== Rusc1 (AP-4 complex accessory subunit RUSC1) in Mus musculus ==

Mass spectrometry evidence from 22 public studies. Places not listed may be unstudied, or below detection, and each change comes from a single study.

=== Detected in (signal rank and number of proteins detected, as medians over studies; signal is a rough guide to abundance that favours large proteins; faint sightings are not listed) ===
femur | no. 570 of 6200 (1 study)
pelvis | no. 790 of 6100 (1 study)
forearm bone | no. 880 of 6400 (1 study)
dentate gyrus | no. 900 of 4700 (1 study)
tendon | no. 1600 of 2300 (1 study)
mast cells | no. 3200 of 6600 (1 study)
cytotoxic T cells | no. 3200 of 6600 (1 study)
hippocampus | no. 3800 of 5800 (1 study)
pancreatic islets | no. 4500 of 7000 (2 studies, 3600 to 5300)
MutuDC cells | no. 4400 of 6400 (1 study)
primary neurons | no. 5600 of 9200 (1 study)
brain | no. 6400 of 9400 (3 studies, 3500 to 6900)

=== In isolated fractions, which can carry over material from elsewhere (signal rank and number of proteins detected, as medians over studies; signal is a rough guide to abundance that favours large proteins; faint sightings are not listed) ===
RAW264.7 cells, phagosomes | no. 100 of 2800 (1 study)

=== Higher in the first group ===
activated vs naive [primary B cells from mouse lymph nodes]: 1.8× (n=3)
anti-CD40 + IL-4 (40 h) vs naive [B cells purified from lymph nodes of adult C57BL/6 mice]: 1.6× (n=3)
anti-IgM (40 h) vs naive [B cells purified from lymph nodes of adult C57BL/6 mice]: 2.1× (n=3)
anti-IgM + anti-CD40 + IL-4 (40 h) vs naive [B cells purified from lymph nodes of adult C57BL/6 mice]: 2.3× (n=3)
anti-IgM + IL-4 (40 h) vs naive [B cells purified from lymph nodes of adult C57BL/6 mice]: 2.8× (n=3)
FOXK1 overexpression vs empty vector, both activated with CD3/CD28 for 48 h [primary CD4+ T cells from mice transduced with a Foxk1 vector vs primary CD4+ T cells from mice transduced with an empty vector]: 1.5× (n=4)
4 weeks vs 1 week of age [kidney of C57BL/6J mice]: 1.7× (n=10)
Ndufs4 knockout vs non-targeting control [allograft tumors of mouse melanoma cells grown in C57BL/6 mice]: 1.6× (n=4)
4 weeks vs 1 week of age [spleen of C57BL/6J mice]: 2.1× (n=10)

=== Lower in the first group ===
Compound 27 Elovl1 inhibitor (7 days) vs vehicle [membrane fraction of bone marrow cells from INR leukemic mice co-cultured with bone marrow endothelial cells]: 2.2× (n=3)
CD3/CD28 activation for 24 h vs non-stimulated, empty vector [primary CD4+ T cells from mice transduced with an empty vector]: 1.6× (n=4)
CpG vs mock [MutuDC dendritic cell line from mouse]: 2.5× (n=3)
bafilomycin A1 vs mock [MutuDC dendritic cell line from mouse]: 1.9× (n=3)

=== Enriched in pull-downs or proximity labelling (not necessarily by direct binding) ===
HDAC6 pull-down in wild-type vs HDAC6 knockout cells, both unstressed [anti-HDAC6 pull-downs from mouse fibroblast cells]: 8.6× (n=3)
BIN1 isoform 1-TurboID vs cytosolic TurboID proximity labeling [streptavidin pull-downs of TurboID-biotinylated proteins from hippocampus-cortex of adult C57BL/6J mice expressing TurboID in neurons after 5 days of biotin in drinking water]: 7.1× (n=9)
TMEM192-3xHA anti-HA LysoIP vs untagged background, cells expressing human APOE4 [anti-HA lysosome immunoprecipitates from mouse Neuro-2a neuroblastoma cells]: 2500× (n=3)
BIN1 isoform 1-TurboID vs cytosolic TurboID proximity labeling [streptavidin pull-downs of TurboID-biotinylated proteins from mouse N2a neuroblastoma cells stably expressing TurboID, labelled with 50 µM biotin for 30 min]: 9.9× (n=3)